Outer membrane vesicle proteome of Escherichia coli K-12 BW25113 and its tolA deletion mutant

Outer membrane vesicles are small spheres that Gram-negative bacteria pinch off from their outer membrane. Here they were collected by ultradiafiltration from LB broth cultures of E. coli K-12 BW25113 and its Keio-collection tolA deletion mutant, and the vesicle protein was digested and analysed by label-free mass spectrometry. TolA is part of the Tol-Pal system that links the outer membrane to the inner membrane and peptidoglycan. Its loss makes cells release many more vesicles, including vesicles with two or more membranes. Both strains are combined on this page.

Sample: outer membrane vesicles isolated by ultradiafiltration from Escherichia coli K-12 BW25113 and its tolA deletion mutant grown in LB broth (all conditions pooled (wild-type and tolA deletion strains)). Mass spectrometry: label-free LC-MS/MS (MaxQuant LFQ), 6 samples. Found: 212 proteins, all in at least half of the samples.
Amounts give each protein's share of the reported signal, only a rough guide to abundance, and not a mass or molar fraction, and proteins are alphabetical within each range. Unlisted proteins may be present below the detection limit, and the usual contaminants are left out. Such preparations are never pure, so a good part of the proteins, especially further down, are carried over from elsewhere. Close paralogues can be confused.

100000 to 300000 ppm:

| gene | accession | protein | known location |
| --- | --- | --- | --- |
| fliC | P04949 | Flagellin | secreted and bacterial flagellum |
| ompA | P0A910 | Outer membrane protein A | cell outer membrane |

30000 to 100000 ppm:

| gene | protein id | description | known location |
| --- | --- | --- | --- |
| lpp | P69776 | Major outer membrane lipoprotein Lpp | cell outer membrane and secreted |
| ompC | P06996 | Outer membrane porin C | cell outer membrane |
| ybaY | P77717 | Uncharacterized lipoprotein YbaY | cell membrane |

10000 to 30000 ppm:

| gene | accession | protein | known location |
| --- | --- | --- | --- |
| aceA | P0A9G6 | Isocitrate lyase |  |
| hdeB | P0AET2 | Acid stress chaperone HdeB | periplasm |
| lamB | P02943 | Maltoporin | cell outer membrane |
| lpoA | P45464 | Penicillin-binding protein activator LpoA | cell outer membrane |
| ompF | P02931 | Outer membrane porin F | cell outer membrane |
| osmE | P0ADB1 | Osmotically-inducible putative lipoprotein OsmE | cell inner membrane |
| rcsF | P69411 | Outer membrane lipoprotein RcsF | cell outer membrane |
| rlpA | P10100 | Endolytic peptidoglycan transglycosylase RlpA | cell membrane |
| slyB | P0A905 | Outer membrane lipoprotein SlyB | cell outer membrane |
| tnaA | P0A853 | Tryptophanase | cytoplasm |
| tolB | P0A855 | Tol-Pal system protein TolB | periplasm |
| tufB/tufA | P0CE48 | Elongation factor Tu 2 | cytoplasm and cell inner membrane |
| ygdI | P65292 | Uncharacterized lipoprotein YgdI | cell membrane |

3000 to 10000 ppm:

| symbol | accession | protein | known location |
| --- | --- | --- | --- |
| adhE | P0A9Q7 | Bifunctional aldehyde-alcohol dehydrogenase AdhE |  |
| agp | P19926 | Glucose-1-phosphatase | periplasm |
| ansB | P00805 | L-asparaginase 2 | periplasm |
| bamA | P0A940 | Outer membrane protein assembly factor BamA | cell outer membrane |
| bamB | P77774 | Outer membrane protein assembly factor BamB | cell outer membrane |
| borD | P77330 | Prophage lipoprotein Bor homolog | cell membrane |
| cpoB | P45955 | Cell division coordinator CpoB | periplasm |
| dolP | P64596 | Outer membrane lipoprotein DolP | cell outer membrane |
| dps | P0ABT2 | DNA protection during starvation protein | cytoplasm and nucleoid |
| fadL | P10384 | Long-chain fatty acid transport protein | cell outer membrane |
| groEL | P0A6F5 | Chaperonin GroEL | cytoplasm |
| loiP | P25894 | Metalloprotease LoiP | cell outer membrane |
| lolB | P61320 | Outer-membrane lipoprotein LolB | cell outer membrane |
| malM | P03841 | Maltose operon periplasmic protein | periplasm |
| mdh | P61889 | Malate dehydrogenase |  |
| mglB | P0AEE5 | D-galactose/methyl-galactoside binding periplasmic protein MglB | periplasm |
| mipA | P0A908 | MltA-interacting protein | cell outer membrane |
| ompT | P09169 | Protease 7 | cell outer membrane |
| ompX | P0A917 | Outer membrane protein X | cell outer membrane |
| oppA | P23843 | Periplasmic oligopeptide-binding protein OppA | periplasm |
| osmY | P0AFH8 | Osmotically-inducible protein Y | periplasm |
| pal | P0A912 | Peptidoglycan-associated lipoprotein | cell outer membrane |
| rbsB | P02925 | Ribose import binding protein RbsB | periplasm |
| rpsB | P0A7V0 | Small ribosomal subunit protein uS2 |  |
| slp | P37194 | Outer membrane protein Slp | cell outer membrane |
| tolC | P02930 | Outer membrane protein TolC | cell outer membrane |
| wrbA | P0A8G6 | NAD(P)H dehydrogenase (quinone) |  |
| yajG | P0ADA5 | Uncharacterized lipoprotein YajG | cell membrane |
| ybiS | P0AAX8 | Probable L,D-transpeptidase YbiS | periplasm |
| ybjP | P75818 | Uncharacterized lipoprotein YbjP | cell membrane |
| ydgH | P76177 | Protein YdgH |  |
| yjeI | P0AF70 | Uncharacterized protein YjeI |  |

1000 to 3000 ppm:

| gene | protein id | name | known location |
| --- | --- | --- | --- |
| accC | P24182 | Biotin carboxylase |  |
| bamC | P0A903 | Outer membrane protein assembly factor BamC | cell outer membrane |
| bamD | P0AC02 | Outer membrane protein assembly factor BamD | cell outer membrane |
| btuB | P06129 | Vitamin B12 transporter BtuB | cell outer membrane |
| dcrB | P0AEE1 | Inner membrane lipoprotein DcrB | cell membrane |
| degP | P0C0V0 | Periplasmic serine endoprotease DegP | cell inner membrane |
| dppA | P23847 | Dipeptide-binding protein | periplasm |
| elaB | P0AEH5 | Protein ElaB | cell inner membrane |
| fabB | P0A953 | 3-oxoacyl-[acyl-carrier-protein] synthase 1 | cytoplasm |
| fhuA | P06971 | Ferrichrome outer membrane transporter/phage receptor | cell outer membrane |
| gadC | P63235 | Glutamate/gamma-aminobutyrate antiporter | cell inner membrane |
| lpoB | P0AB38 | Penicillin-binding protein activator LpoB | cell outer membrane |
| lptD | P31554 | LPS-assembly protein LptD | cell outer membrane |
| lptE | P0ADC1 | LPS-assembly lipoprotein LptE | cell outer membrane |
| malE | P0AEX9 | Maltose/maltodextrin-binding periplasmic protein | periplasm |
| nlpD | P0ADA3 | Murein hydrolase activator NlpD | cell inner membrane |
| nlpE | P40710 | Lipoprotein NlpE | cell outer membrane |
| oppD | P76027 | Oligopeptide transport ATP-binding protein OppD | cell inner membrane |
| purC | P0A7D7 | Phosphoribosylaminoimidazole-succinocarboxamide synthase |  |
| rplA | P0A7L0 | Large ribosomal subunit protein uL1 |  |
| rplF | P0AG55 | Large ribosomal subunit protein uL6 |  |
| rplK | P0A7J7 | Large ribosomal subunit protein uL11 |  |
| rpsC | P0A7V3 | Small ribosomal subunit protein uS3 |  |
| rpsJ | P0A7R5 | Small ribosomal subunit protein uS10 |  |
| rpsO | P0ADZ4 | Small ribosomal subunit protein uS15 |  |
| skp | P0AEU7 | Chaperone protein Skp | periplasm |
| ybhC | P46130 | Putative acyl-CoA thioester hydrolase YbhC | cell outer membrane |
| yeaY | P0AA91 | Uncharacterized lipoprotein YeaY | cell membrane |
| yedD | P31063 | Uncharacterized lipoprotein YedD | cell membrane |
| ygiW | P0ADU5 | Protein YgiW | periplasm |
| yiaD | P37665 | Probable lipoprotein YiaD | cell inner membrane and cell outer membrane |
| yqjD | P64581 | Uncharacterized protein YqjD | cell inner membrane |

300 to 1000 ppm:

| gene | protein id | name | known location |
| --- | --- | --- | --- |
| acnB | P36683 | Aconitate hydratase B |  |
| atpA | P0ABB0 | ATP synthase subunit alpha | cell inner membrane |
| bfr | P0ABD3 | Bacterioferritin |  |
| blc | P0A901 | Outer membrane lipoprotein Blc | cell outer membrane |
| cdgI | P76236 | Probable diguanylate cyclase CdgI | cell inner membrane |
| crr | P69783 | PTS system glucose-specific EIIA component | cytoplasm |
| eco | P23827 | Ecotin | periplasm |
| emtA | P0C960 | Endo-type membrane-bound lytic murein transglycosylase A | cell outer membrane |
| erfK | P39176 | Probable L,D-transpeptidase ErfK/SrfK | periplasm |
| fecA | P13036 | Fe(3+) dicitrate transport protein FecA | cell outer membrane |
| fkpA | P45523 | FKBP-type peptidyl-prolyl cis-trans isomerase FkpA | periplasm |
| flu | P39180 | Antigen 43 | periplasm and secreted |
| ftsP | P26648 | Cell division protein FtsP | periplasm |
| gapA | P0A9B2 | Glyceraldehyde-3-phosphate dehydrogenase A | cytoplasm |
| gatY | P0C8J6 | D-tagatose-1,6-bisphosphate aldolase subunit GatY |  |
| glpQ | P09394 | Glycerophosphodiester phosphodiesterase, periplasmic | periplasm |
| mlaC | P0ADV7 | Intermembrane phospholipid transport system binding protein MlaC | periplasm |
| mliC | P28224 | Membrane-bound lysozyme inhibitor of C-type lysozyme | cell outer membrane |
| mltA | P0A935 | Membrane-bound lytic murein transglycosylase A | cell outer membrane |
| napA | P33937 | Periplasmic nitrate reductase | periplasm |
| ompW | P0A915 | Outer membrane protein W | cell outer membrane |
| potD | P0AFK9 | Spermidine/putrescine-binding periplasmic protein | periplasm |
| rplI | P0A7R1 | Large ribosomal subunit protein bL9 |  |
| rplJ | P0A7J3 | Large ribosomal subunit protein uL10 |  |
| rplO | P02413 | Large ribosomal subunit protein uL15 |  |
| rplQ | P0AG44 | Large ribosomal subunit protein bL17 |  |
| rplW | P0ADZ0 | Large ribosomal subunit protein uL23 |  |
| rpoC | P0A8T7 | DNA-directed RNA polymerase subunit beta' |  |
| rpsE | P0A7W1 | Small ribosomal subunit protein uS5 |  |
| sdhA | P0AC41 | Succinate dehydrogenase flavoprotein subunit | cell inner membrane |
| slt | P0AGC3 | Soluble lytic murein transglycosylase | periplasm |
| surA | P0ABZ6 | Chaperone SurA | periplasm |
| tpx | P0A862 | Thiol peroxidase | periplasm and cytoplasm |
| tsx | P0A927 | Nucleoside-specific channel-forming protein Tsx | cell outer membrane |
| ushA | P07024 | Protein UshA | periplasm |
| ybgS | P0AAV6 | Uncharacterized protein YbgS |  |
| ydcA | P0ACW4 | Uncharacterized protein YdcA |  |
| ydcL | P64451 | Uncharacterized lipoprotein YdcL | cell membrane |
| yfaZ | P76471 | Outer membrane protein YfaZ | cell outer membrane |
| yfeY | P76537 | Uncharacterized protein YfeY |  |
| ygeR | Q46798 | Uncharacterized lipoprotein YgeR | cell inner membrane |
| yggE | P0ADS6 | Uncharacterized protein YggE |  |

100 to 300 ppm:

| gene | protein id | description | known location |
| --- | --- | --- | --- |
| artI | P30859 | Putative ABC transporter arginine-binding protein 2 | periplasm |
| atpD | P0ABB4 | ATP synthase subunit beta | cell inner membrane |
| atpF | P0ABA0 | ATP synthase subunit b | cell inner membrane |
| bglX | P33363 | Periplasmic beta-glucosidase | periplasm |
| btuF | P37028 | Vitamin B12-binding protein | periplasm |
| cpdB | P08331 | 2',3'-cyclic-nucleotide 2'-phosphodiesterase/3'-nucleotidase | periplasm |
| degQ | P39099 | Periplasmic pH-dependent serine endoprotease DegQ | periplasm |
| dnaK | P0A6Y8 | Chaperone protein DnaK | cytoplasm and cell inner membrane |
| dsbA | P0AEG4 | Thiol:disulfide interchange protein DsbA | periplasm |
| dsbC | P0AEG6 | Thiol:disulfide interchange protein DsbC | periplasm |
| fbaA | P0AB71 | Fructose-bisphosphate aldolase class 2 |  |
| fepA | P05825 | Ferrienterobactin receptor | cell outer membrane |
| fiu | P75780 | Catecholate siderophore receptor Fiu | cell outer membrane |
| flgE | P75937 | Flagellar hook protein FlgE | bacterial flagellum basal body |
| flgH | P0A6S0 | Flagellar L-ring protein | cell outer membrane and bacterial flagellum basal body |
| flgK | P33235 | Flagellar hook-associated protein 1 | secreted and bacterial flagellum |
| glnH | P0AEQ3 | Glutamine-binding periplasmic protein | periplasm |
| grcA | P68066 | Autonomous glycyl radical cofactor |  |
| ivy | P0AD59 | Inhibitor of vertebrate lysozyme | periplasm |
| kbp | P0ADE6 | Potassium binding protein Kbp | cytoplasm |
| lolA | P61316 | Outer-membrane lipoprotein carrier protein | periplasm |
| lptA | P0ADV1 | Lipopolysaccharide export system protein LptA | periplasm |
| mdoD | P40120 | Glucans biosynthesis protein D | periplasm |
| mdoG | P33136 | Glucans biosynthesis protein G | periplasm |
| metQ | P28635 | D-methionine-binding lipoprotein MetQ | cell membrane |
| nlpI | P0AFB1 | Lipoprotein NlpI | cell membrane |
| pgk | P0A799 | Phosphoglycerate kinase | cytoplasm |
| rplP | P0ADY7 | Large ribosomal subunit protein uL16 |  |
| rpsA | P0AG67 | Small ribosomal subunit protein bS1 | cytoplasm |
| rpsL | P0A7S3 | Small ribosomal subunit protein uS12 |  |
| sdhB | P07014 | Succinate dehydrogenase iron-sulfur subunit | cell inner membrane |
| spy | P77754 | Periplasmic chaperone Spy | periplasm |
| tcyJ | P0AEM9 | L-cystine-binding protein TcyJ | periplasm |
| yajI | P46122 | Uncharacterized lipoprotein YajI | cell membrane |
| ydeN | P77318 | Uncharacterized sulfatase YdeN |  |
| ydiY | P76206 | Uncharacterized protein YdiY |  |
| yfhG | P0AD44 | Uncharacterized protein YfhG |  |
| ygaM | P0ADQ7 | Uncharacterized protein YgaM | cell inner membrane |
| yidQ | P0ADM4 | Uncharacterized protein YidQ |  |

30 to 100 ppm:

| symbol | accession | protein | known location |
| --- | --- | --- | --- |
| aceE | P0AFG8 | Pyruvate dehydrogenase E1 component |  |
| aceF | P06959 | Dihydrolipoyllysine-residue acetyltransferase component of pyruvate dehydrogenase complex |  |
| acrA | P0AE06 | Multidrug efflux pump subunit AcrA | cell inner membrane |
| ahpC | P0AE08 | Alkyl hydroperoxide reductase C | cytoplasm |
| appA | P07102 | Phytase AppA | periplasm |
| atpG | P0ABA6 | ATP synthase gamma chain | cell inner membrane |
| bepA | P66948 | Beta-barrel assembly-enhancing protease | periplasm |
| damX | P11557 | Cell division protein DamX | cell inner membrane |
| eno | P0A6P9 | Enolase | cytoplasm and cytoskeleton |
| ettA | P0A9W3 | Energy-dependent translational throttle protein EttA | cytoplasm |
| frdA | P00363 | Fumarate reductase flavoprotein subunit | cell inner membrane |
| ftnA | P0A998 | Bacterial non-heme ferritin | cytoplasm |
| gadB/gadA | P69910 | Glutamate decarboxylase beta | cytoplasm and membrane |
| glpT | P08194 | Glycerol-3-phosphate transporter | cell inner membrane |
| hyaB | P0ACD8 | Hydrogenase-1 large chain | cell membrane |
| kgtP | P0AEX3 | Alpha-ketoglutarate permease | cell inner membrane |
| manZ | P69805 | PTS system mannose-specific EIID component | cell inner membrane |
| pflB/tdcE | P09373 | Formate acetyltransferase 1 | cytoplasm |
| pnp | P05055 | Polyribonucleotide nucleotidyltransferase | cytoplasm |
| psiF | P0AFM4 | Phosphate starvation-inducible protein PsiF |  |
| pta | P0A9M8 | Phosphate acetyltransferase | cytoplasm |
| ptsI | P08839 | Phosphoenolpyruvate-protein phosphotransferase | cytoplasm |
| rplD | P60723 | Large ribosomal subunit protein uL4 |  |
| rplN | P0ADY3 | Large ribosomal subunit protein uL14 |  |
| rplR | P0C018 | Large ribosomal subunit protein uL18 |  |
| rplS | P0A7K6 | Large ribosomal subunit protein bL19 |  |
| rpsH | P0A7W7 | Small ribosomal subunit protein uS8 |  |
| sucA | P0AFG3 | 2-oxoglutarate dehydrogenase E1 component |  |
| yaiW | P77562 | Uncharacterized protein YaiW |  |
| ydgA | P77804 | Protein YdgA | cell inner membrane |
| ydjY | P76220 | Uncharacterized protein YdjY |  |
| yfiL | P11289 | Uncharacterized protein YfiL |  |
| ygiB | P0ADT2 | UPF0441 protein YgiB |  |
| ygiQ | Q46861 | UPF0313 protein YgiQ |  |
| ytfQ | P39325 | Galactofuranose-binding protein YtfQ | periplasm |

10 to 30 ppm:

| gene name | protein id | protein name | known location |
| --- | --- | --- | --- |
| aldA | P25553 | Lactaldehyde dehydrogenase |  |
| hdeA | P0AES9 | Acid stress chaperone HdeA | periplasm |
| htpG | P0A6Z3 | Chaperone protein HtpG | cytoplasm and cell inner membrane |
| mdtE | P37636 | Multidrug resistance protein MdtE | cell inner membrane |
| nrfA | P0ABK9 | Cytochrome c-552 | periplasm |
| nuoG | P33602 | NADH-quinone oxidoreductase subunit G | cytoplasm and cell inner membrane |
| ppiD | P0ADY1 | Periplasmic chaperone PpiD | cell inner membrane |
| ppsA | P23538 | Phosphoenolpyruvate synthase |  |
| pqqU | P76115 | Pyrroloquinoline quinone transporter | cell outer membrane |
| proS | P16659 | Proline--tRNA ligase | cytoplasm |
| tatA | P69428 | Sec-independent protein translocase protein TatA | cell inner membrane |
| yceB | P0AB26 | Uncharacterized lipoprotein YceB | cell membrane |
| ynfB | P76170 | UPF0482 protein YnfB |  |
| ynjE | P78067 | Thiosulfate sulfurtransferase YnjE | periplasm |

Outer membrane porins (OmpA, OmpC, OmpF, LamB) and lipoproteins such as Lpp, SlyB, RlpA and RcsF make up much of the top of the list, as expected for vesicles budding from the outer membrane. Flagellin ranks first, most likely because flagella co-purify with vesicles when they are concentrated by filtration. Cytoplasmic proteins such as elongation factor Tu, GroEL and tryptophanase are also present; the tolA mutant is reported to carry more inner membrane and cytoplasmic material into its vesicles.